# JAL33 – Jacalin-related lectin 33, Arabidopsis thaliana

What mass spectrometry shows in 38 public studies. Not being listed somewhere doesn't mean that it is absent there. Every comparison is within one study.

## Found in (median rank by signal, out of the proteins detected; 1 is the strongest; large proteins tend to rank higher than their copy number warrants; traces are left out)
root	#70 of 4800 (7 studies, 44 to 1300)
seedling	#590 of 3900 (18 studies, middle half 340 to 1100)
shoot	#1700 of 4400 (5 studies, 260 to 2600)
seed	#1000 of 1400 (1 study)
whole plant	#2100 of 4800 (4 studies, 610 to 3200)

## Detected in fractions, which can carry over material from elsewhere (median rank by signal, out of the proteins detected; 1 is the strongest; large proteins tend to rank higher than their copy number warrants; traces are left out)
root, plasma membrane	#17 of 4800 (1 study)
hypocotyl, membranes	#150 of 910 (1 study)
hypocotyl, cytosol	#280 of 2900 (1 study)

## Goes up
chromatin-enriched fraction of 5-day-old etiolated Arabidopsis thaliana Col-0 seedling shoots; jasmonic acid vs control medium: 11× (n=2)
chromatin-enriched fraction of 5-day-old etiolated Arabidopsis thaliana Col-0 seedling shoots; low phosphate with jasmonic acid vs control medium: 7.6× (n=3)
chromatin-enriched fraction of 5-day-old etiolated Arabidopsis thaliana al6 mutant seedling shoots; jasmonic acid vs control medium: 4.4× (n=3)
rosettes of Arabidopsis thaliana Col-0 plants grown in 12 h light/12 h dark; 90 min twilight vs 0 min twilight in wild type: 3.7× (n=4)
seeds of Arabidopsis thaliana Col-0; 48 h vs 26 h after imbibition: 6.4× (n=3)
seeds of Arabidopsis thaliana Col-0; 72 h vs 48 h after imbibition: 4.2× (n=3)
seeds of Arabidopsis thaliana accession Col-0; imbibed (48 h) vs after-ripened seeds, monosomal fraction: quantified only in Col IM mono (n=3)
whole seedlings of Arabidopsis thaliana Col-0 grown 3 days in the dark; 72 h white light vs 0 h (etiolated): 1.5× (n=3)
whole seedlings of Arabidopsis thaliana Col-0 grown 3 days in the dark; 96 h white light vs 0 h (etiolated): 1.6× (n=3)
12-day-old Arabidopsis thaliana seedlings; snap33-1 mutant vs wild type: 3.1× (n=3)
6-day-old Arabidopsis thaliana Col-0 seedlings; lincomycin vs untreated, in Col-0: 1.7× (n=3)
6-day-old Arabidopsis thaliana gun1-102 mutant seedlings; lincomycin vs untreated, in gun1-102 mutant: 1.6× (n=3)
shoots of 14-day-old Arabidopsis thaliana seedlings grown on MS Gelzan plates; proUBQ10::sfGFP-MfnG (OMY-producing) vs wild type: 3.7× (n=3)
Arabidopsis thaliana Col-0 plants; nitrogen starvation vs control with nitrogen: 2× (n=4)
Arabidopsis thaliana plants; carbon starvation vs control with carbon, in atg5 knockout: 2.7× (n=4)
Arabidopsis thaliana plants; carbon starvation vs control with carbon, in atg7 knockout: 2.4× (n=4)
Arabidopsis thaliana plants; carbon starvation vs control with carbon, in atg8 nine-gene mutant: 2.6× (n=4)

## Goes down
rof1 rof2 double mutant Arabidopsis thaliana seedlings vs wild-type Arabidopsis thaliana seedlings; rof1 rof2 double mutant vs wild type, both at 22 °C: quantified only in WT control (n=3)
rof2 mutant Arabidopsis thaliana seedlings vs wild-type Arabidopsis thaliana seedlings; rof2 mutant vs wild type, both after heat acclimation at 37 °C: quantified only in WT heat (n=3)
whole Arabidopsis thaliana plants; var1-1 mutant vs wild type, under cold stress at 12 °C: 3.3× (n=3)
Arabidopsis thaliana Col-0 plants; carbon starvation vs control with carbon: 2.6× (n=4)

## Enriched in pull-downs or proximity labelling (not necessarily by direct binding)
streptavidin pull-downs from biotin-treated rhm1-1 mutant seedlings expressing TurboID-YFP-LTI6b vs streptavidin pull-downs from biotin-treated rhm1-1 mutant seedlings without TurboID construct; TurboID-YFP-LTI6b pull-down vs untagged rhm1-1 background: quantified only in LTI6b in rhm1-1 (n=3)
streptavidin pull-downs from one-week-old Arabidopsis thaliana seedlings; CRWN2-TurboID pull-down vs wild-type control: 2.8× (n=3)